# RANBP10, Ran-binding protein 10, Homo sapiens (entries 1 to 151 of 303)

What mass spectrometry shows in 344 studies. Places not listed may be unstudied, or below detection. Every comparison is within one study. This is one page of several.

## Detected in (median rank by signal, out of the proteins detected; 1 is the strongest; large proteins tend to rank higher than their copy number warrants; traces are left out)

• myotubes	no. 780 of 4800 (1 study)
• blood	no. 890 of 3400 (1 study)
• MNT-1 cells	no. 1400 of 5800 (2 studies, 1300 to 1400)
• intestine	no. 960 of 2600 (1 study)
• iPSC-derived macrophages	no. 2300 of 9100 (1 study)
• bone marrow reticulocytes	no. 1100 of 1700 (1 study)
• CHP-212 cells	no. 1100 of 1900 (1 study)
• MD55A3 cells	no. 2600 of 7700 (1 study)
• SW620 cells	no. 2700 of 6700 (4 studies, 2300 to 3800)
• hippocampal graft (Homo sapiens with Mus musculus)	no. 2900 of 7600 (1 study)
• T-REx-293 cells	no. 3100 of 8900 (1 study)
• LS1034 cells	no. 3000 of 7900 (1 study)
• Caco-2 cells	no. 2900 of 7100 (2 studies, 990 to 4800)
• MDA-MB-231 cells	no. 2800 of 6400 (5 studies, 2400 to 6500)
• keratinocytes	no. 2300 of 4300 (1 study)
• KBM-7 cells	no. 3100 of 7500 (1 study)
• hematopoietic stem cells	no. 2100 of 3500 (1 study)
• THP-1 macrophages	no. 2700 of 5500 (3 studies, 2400 to 2900)
• monocyte-derived macrophages	no. 2800 of 5800 (4 studies, 1100 to 4500)
• BT-474 cells	no. 3300 of 8000 (2 studies, 2600 to 3900)
• BT-20 cells	no. 2900 of 6000 (2 studies, 2600 to 3100)
• Burkitt lymphoma tumor	no. 2600 of 4900 (1 study)
• HUVEC-CS cells	no. 2900 of 5900 (1 study)
• OVCAR-8 cells	no. 3000 of 6300 (2 studies, 2800 to 3200)
• 92-1 cells	no. 2000 of 2900 (1 study)
• THP-1 cells	no. 2900 of 5600 (10 studies, middle half 2500 to 3200)
• brain microvascular endothelial cells	no. 3100 of 6500 (2 studies, 2800 to 3400)
• H460 cells	no. 3100 of 6500 (1 study)
• KM12 cells	no. 3200 of 6700 (1 study)
• HMy2.C1R cells	no. 3500 of 7700 (1 study)
• DKFZ-BT40 cells	no. 3000 of 5600 (1 study)
• mature monocyte-derived dendritic cells	no. 2400 of 3800 (1 study)
• SK-MEL-2 cells	no. 3200 of 6600 (1 study)
• melanoma	no. 3400 of 7400 (2 studies, 2000 to 4900)
• 451Lu cells	no. 2600 of 4000 (1 study)
• SW480 cells	no. 3500 of 7400 (6 studies, 2500 to 6300)
• K029A cells	no. 3300 of 6600 (1 study)
• JJN-3 cells	no. 3800 of 8400 (1 study)
• A2780 cells	no. 3500 of 7300 (1 study)
• lymphoma cell lines	no. 4000 of 9100 (1 study)
• mature monocyte-derived dendritic cells (Homo sapiens with human herpesvirus 1)	no. 2600 of 3800 (1 study)
• A431 cells	no. 3700 of 8000 (2 studies, 3300 to 4100)
• A-498 cells	no. 3600 of 7400 (1 study)
• NCI-H1568 cells	no. 3600 of 7200 (1 study)
• OECM-1 cells	no. 3500 of 6700 (1 study)
• LS174T cells	no. 3300 of 6000 (1 study)
• PSN1 cells	no. 4100 of 8900 (1 study)
• mature monocyte-derived dendritic cells (Homo sapiens with human herpesvirus 2)	no. 2700 of 3800 (1 study)
• liver	no. 3500 of 6500 (2 studies, 3400 to 3600)
• TEX cells	no. 3600 of 6800 (1 study)
• MIA PaCa-2 cells	no. 3400 of 6100 (5 studies, 2900 to 3500)
• SUM159PT cells	no. 3500 of 6400 (1 study)
• OCI-Ly1 cells	no. 3900 of 7900 (1 study)
• RC-K8 cells	no. 3900 of 7800 (1 study)
• breast tumor	no. 3000 of 4700 (2 studies)
• VCaP cells	no. 3700 of 7100 (1 study)
• Merkel cell carcinoma xenograft tumor (Homo sapiens with Mus musculus)	no. 4600 of 11000 (1 study)
• prostate cancer cells	no. 4000 of 8400 (2 studies, 3500 to 4600)
• Ewing sarcoma cells	no. 3800 of 7300 (1 study)
• HEK293T cells	no. 3700 of 7100 (19 studies, middle half 2800 to 4400)
• vertebra	no. 3400 of 5700 (1 study)
• DKFZ-BT66 cells	no. 3400 of 5700 (1 study)
• kidney tubules	no. 3100 of 5000 (1 study)
• LP-1 cells	no. 4000 of 8100 (1 study)
• SK-MEL-147 cells	no. 4000 of 8000 (1 study)
• skin fibroblasts	no. 3800 of 7300 (2 studies, 3800 to 3900)
• HEK293 cells	no. 3900 of 7700 (15 studies, middle half 3400 to 4800)
• glioblastoma cells	no. 3800 of 7200 (3 studies, 3300 to 4800)
• AML cells	no. 3700 of 6600 (1 study)
• colorectal cancer organoids	no. 3600 of 6300 (2 studies, 3200 to 4000)
• NCI-H2030 cells	no. 3400 of 5600 (2 studies, 3300 to 3500)
• WM239A cells	no. 3900 of 7200 (1 study)
• K562 cells	no. 3900 of 7300 (11 studies, middle half 3500 to 4500)
• BT-549 cells	no. 4000 of 7500 (1 study)
• A549-ACE2 cells (Homo sapiens with Severe acute respiratory syndrome coronavirus 2)	no. 3600 of 6300 (1 study)
• HepG2 cells	no. 4100 of 8000 (10 studies, middle half 3400 to 4500)
• LS180 cells	no. 4800 of 11000 (1 study)
• SK-MEL-239 cells	no. 3200 of 4700 (1 study)
• A375R cells	no. 3500 of 5600 (1 study)
• LNCaP cells	no. 4100 of 7800 (2 studies, 4000 to 4200)
• embryonic stem cells	no. 4400 of 8900 (3 studies, 4200 to 5600)
• SK-MEL-28 cells	no. 4800 of 11000 (1 study)
• QBI-293 cells	no. 3900 of 7000 (1 study)
• T47D cells	no. 3600 of 5900 (1 study)
• A549-ACE2 cells	no. 3700 of 6300 (1 study)
• trophectoderm-like cells	no. 4400 of 8600 (1 study)
• HMC3 cells	no. 4200 of 8200 (1 study)
• U-87 MG cells	no. 4200 of 7900 (2 studies, 4000 to 4300)
• SKOV3-IP1 cells	no. 3700 of 6300 (1 study)
• MV4-11 cells	no. 4000 of 7400 (3 studies, 3200 to 4200)
• THP-1 cells (Homo sapiens with Semliki Forest virus)	no. 3300 of 4900 (1 study)
• skull	no. 3400 of 5100 (1 study)
• skin organoid epidermis	no. 4000 of 7100 (1 study)
• A375 cells	no. 3900 of 6800 (5 studies, 3500 to 4700)
• NALM-6 cells	no. 4300 of 8100 (1 study)
• GSC456 glioblastoma stem cells	no. 4000 of 7000 (1 study)
• cholangiocytes	no. 4100 of 7500 (1 study)
• hepatocytes	no. 3500 of 5200 (1 study)
• KYSE-270 cells	no. 4300 of 8300 (1 study)
• D283 Med cells	no. 4700 of 9600 (1 study)
• RKO cells	no. 4100 of 7300 (3 studies, 4000 to 4200)
• Jurkat cells	no. 4200 of 7500 (7 studies, 3400 to 5100)
• OPM-2 cells	no. 4300 of 8100 (1 study)
• granulosa cells	no. 3700 of 5700 (1 study)
• skin tumor	no. 3900 of 6500 (1 study)
• cervical squamous cell carcinoma cells	no. 3800 of 6300 (1 study)
• HUVEC	no. 4500 of 8500 (3 studies, 4400 to 4800)
• liver sinusoidal endothelial cells	no. 4000 of 6800 (1 study)
• HT-29 cells	no. 4600 of 9100 (3 studies, 2200 to 5000)
• choroid plexus organoids	no. 3900 of 6300 (1 study)
• MCF7 and T47D cells	no. 4200 of 7400 (1 study)
• TT cells	no. 4400 of 8100 (1 study)
• SEM cells	no. 4400 of 8100 (1 study)
• HCT116 cells	no. 4000 of 6700 (14 studies, middle half 3700 to 4300)
• MM.1S cells	no. 4100 of 6900 (4 studies, 3100 to 4700)
• brain organoids (Homo sapiens with Oropouche virus)	no. 3600 of 5200 (1 study)
• A549 cells	no. 4200 of 7300 (10 studies, middle half 3600 to 5000)
• jejunal enteroids	no. 4000 of 6700 (1 study)
• pancreatic islets	no. 4100 of 6900 (1 study)
• SK-N-BE(2) cells	no. 4300 of 7600 (1 study)
• Calu-3 cells	no. 4300 of 7400 (2 studies, 3900 to 4600)
• endothelial colony forming cells	no. 4500 of 8300 (1 study)
• SW1990 cells	no. 4100 of 7000 (1 study)
• HaCaT cells	no. 4500 of 8400 (3 studies, 4300 to 4600)
• MCF-7 cells	no. 4400 of 7700 (8 studies, middle half 4200 to 4700)
• JeKo-1 cells	no. 3700 of 5500 (1 study)
• BLM cells	no. 4400 of 7700 (1 study)
• pelvis	no. 3700 of 5400 (1 study)
• colon cancer cells	no. 3900 of 6100 (1 study)
• hESC-derived organoids	no. 4300 of 7200 (1 study)
• VL-17A cells	no. 3900 of 6100 (1 study)
• colorectal tumor	no. 5100 of 10000 (1 study)
• DLD-1 cells	no. 4500 of 7800 (4 studies, 1700 to 5200)
• MEG-01 cells	no. 4300 of 7300 (2 studies, 3900 to 4800)
• SW1463 cells	no. 4700 of 8600 (1 study)
• NCI-H1975 cells	no. 4600 of 7900 (1 study)
• placenta barrier model	no. 4300 of 7000 (1 study)
• organotypic epidermis	no. 4200 of 6700 (1 study)
• Huh7 cells	no. 4500 of 7600 (7 studies, 3000 to 4900)
• 293T cells (Homo sapiens with Severe acute respiratory syndrome coronavirus 2)	no. 4500 of 7600 (1 study)
• MDA-MB-468 cells	no. 5400 of 11000 (1 study)
• iPSC-derived cardiomyocytes	no. 4800 of 8600 (2 studies, 4300 to 5400)
• kidney	no. 4200 of 6400 (1 study)
• 293T cells	no. 4500 of 7600 (1 study)
• PANC-1 cells	no. 4700 of 7800 (3 studies, 4500 to 4800)
• Calu-3 cells (Homo sapiens with Severe acute respiratory syndrome coronavirus 2)	no. 4500 of 7400 (3 studies, 3900 to 4900)
• exocrine pancreas	no. 4300 of 6700 (1 study)
• iPSC-derived retinal pigment epithelium	no. 4600 of 7600 (1 study)
• neural progenitor cells	no. 4600 of 7500 (2 studies, 4100 to 5100)
• HAP1 cells	no. 4800 of 8100 (4 studies, 4000 to 6000)
• GP2d cells	no. 4400 of 6700 (1 study)